## Saccharomyces cerevisiae CTR1 (Copper transport protein CTR1)

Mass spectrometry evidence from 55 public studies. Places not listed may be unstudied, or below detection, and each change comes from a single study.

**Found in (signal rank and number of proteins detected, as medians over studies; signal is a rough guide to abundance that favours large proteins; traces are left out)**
• colonies; #770 of 2500 (1 study)
• cultured cells; #1400 of 3500 (39 studies, middle half 960 to 1700)

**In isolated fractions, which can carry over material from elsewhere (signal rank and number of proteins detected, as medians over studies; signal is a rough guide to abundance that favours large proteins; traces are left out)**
• cultured cells, ER membranes, Elo3 immunoisolation; #220 of 2100 (1 study)
• cultured cells, ER membranes, Rtn1 immunoisolation; #240 of 2300 (1 study)
• cultured cells, vacuoles; #300 of 1200 (3 studies, 290 to 340)
• cultured cells, vacuolar membrane; #500 of 2600 (1 study)
• cultured cells, insoluble fraction; #580 of 3000 (2 studies, 480 to 680)
• cultured cells, chromatin; #770 of 4000 (1 study)
• cultured cells, nucleus; #720 of 3300 (1 study)
• cultured cells, carbonate-washed membranes; #770 of 2900 (1 study)
• cultured cells, mitochondria; #1100 of 4100 (1 study)

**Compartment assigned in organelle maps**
• plasma membrane; yeast cells

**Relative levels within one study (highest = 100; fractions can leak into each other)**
• fractions of cultured cells: ER membranes, Rtn1 immunoisolation 100, carbonate-washed membranes 57, crude membranes 25, whole 10
• fractions of cultured cells: 100 kDa filter retentate 100, 30 kDa filter retentate 40, 50 kDa filter retentate 21

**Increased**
• nitrogen limitation (C/N 30) vs carbon limitation — Saccharomyces cerevisiae chemostat cultures at dilution rate 0.2 per hour — 1.4× (n=2)
• heat stress (39 C) vs unstressed — formaldehyde cross-linked total lysate (low-speed clarified) of Saccharomyces cerevisiae cells expressing Myc-tagged Tpk3 — 1.7× (n=3)
• 8 mM DTT (2 h) vs untreated — whole-cell homogenate of Saccharomyces cerevisiae (strain SSY122) cells grown in SCD medium — 2.8× (n=3)
• ethanol vs glucose as carbon source, wild type — Saccharomyces cerevisiae cells — 2× (n=4)

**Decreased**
• Zeocin vs untreated, in wild-type cells — chromatin fraction of alpha-factor G1-arrested Saccharomyces cerevisiae cells — 2.6× (n=3)
• 42 °C for 60 min vs 25 °C, Hsf1-depleted Msn2/4-deleted cells — Saccharomyces cerevisiae cells — 1.7× (n=3)
• 37 °C for 60 min vs 25 °C, Hsf1-depleted Msn2/4-deleted cells — Saccharomyces cerevisiae cells — 3× (n=3)
• 2 h recovery vs YPE growth, wild type — Saccharomyces cerevisiae cells — 1.7× (n=3)
• 5 h vs 0 h in sporulation medium — diploid SK1 budding yeast cells — 2.7× (n=3)
• 10 h vs 0 h in sporulation medium — diploid SK1 budding yeast cells — 3.7× (n=3)
• 2 ug/ml tunicamycin (3 h) vs untreated — whole-cell homogenate of Saccharomyces cerevisiae (strain SSY122) cells grown in SCD medium — 3.2× (n=3)

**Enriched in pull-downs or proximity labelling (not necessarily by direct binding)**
• eGFP-Atg8 pull-down (wild-type Ede1) vs untagged control — anti-GFP pull-downs from rapamycin-treated Saccharomyces cerevisiae cells — quantified only in Atg8 with Ede1 (n=4)
• Hsp78-GFP pull-down vs control pull-down, both in rho0 cells — anti-GFP pull-downs from Saccharomyces cerevisiae rho0 cells lacking mitochondrial DNA grown in galactose medium — quantified only in rho0 Hsp78-GFP (n=4)
• GFP-Atg11 pull-down vs GFP alone — anti-GFP pull-downs from phosphate-starved Saccharomyces cerevisiae cells — quantified only in Atg11 with Pho81 (n=4)

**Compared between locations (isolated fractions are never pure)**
• Elo3-isolated ER membranes vs whole cell lysate — Saccharomyces cerevisiae cells expressing Elo3 bait grown in SCD complete medium — 26× higher (n=3)
• Rtn1-isolated ER membranes vs whole cell lysate — Saccharomyces cerevisiae cells expressing Rtn1 bait grown in SCD complete medium — 27× higher (n=3)

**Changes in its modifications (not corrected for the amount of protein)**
• S303 phosphorylation (P49573): rapamycin for 1 h vs untreated, in npr1 deletion cells — Saccharomyces cerevisiae cells grown in synthetic dextrose complete medium — 1.6× higher (n=3)
• S319 phosphorylation (P49573): starvation vs exponential growth — Saccharomyces cerevisiae BY4741 cells — 6.2× higher (n=2)
• S330 phosphorylation (P49573): rim15 deletion vs wild type, both treated with rapamycin for 1 h — Saccharomyces cerevisiae cells grown in synthetic dextrose complete medium — 2.3× lower (n=3)
• S332 phosphorylation (P49573): nitrogen starvation vs exponential growth, wild type — Saccharomyces cerevisiae wild-type cells grown in synthetic dextrose complete medium — 1.8× higher (n=6)
• S332 phosphorylation (P49573): starvation vs exponential growth — Saccharomyces cerevisiae BY4741 cells — 13× higher (n=2)
• S335 phosphorylation (P49573): rim15 deletion vs wild type, both treated with rapamycin for 1 h — Saccharomyces cerevisiae cells grown in synthetic dextrose complete medium — 2.8× lower (n=3)
• S335 phosphorylation (P49573): 8 days of starvation vs exponential growth, both untreated — Saccharomyces cerevisiae cells grown in SD medium — quantified only in day 8 untreated (n=3)
• S335 phosphorylation (P49573): starvation vs exponential growth — Saccharomyces cerevisiae BY4741 cells — 1.9× higher (n=2)
• S344 phosphorylation (P49573): 8 days of starvation vs exponential growth, both untreated — Saccharomyces cerevisiae cells grown in SD medium — 3.3× higher (n=3)
• S344 phosphorylation (P49573): starvation vs exponential growth — Saccharomyces cerevisiae BY4741 cells — 27× higher (n=2)
• S349 phosphorylation (P49573): starvation vs exponential growth — Saccharomyces cerevisiae BY4741 cells — 34× higher (n=2)
• S369 phosphorylation (P49573): 8 days of starvation vs exponential growth, both untreated — Saccharomyces cerevisiae cells grown in SD medium — 5.5× higher (n=3)
• T328 and/or T329 phosphorylation (P49573): 8 days of starvation vs exponential growth, both untreated — Saccharomyces cerevisiae cells grown in SD medium — quantified only in day 8 untreated (n=3)
• T329 phosphorylation (P49573): nitrogen starvation vs exponential growth, wild type — Saccharomyces cerevisiae wild-type cells grown in synthetic dextrose complete medium — 1.7× higher (n=6)
• T336 phosphorylation (P49573): rapamycin for 1 h vs untreated, in npr1 deletion cells — Saccharomyces cerevisiae cells grown in synthetic dextrose complete medium — 1.7× higher (n=3)
• T358 phosphorylation (P49573): nitrogen starvation vs exponential growth, wild type — Saccharomyces cerevisiae wild-type cells grown in synthetic dextrose complete medium — 1.9× lower (n=6)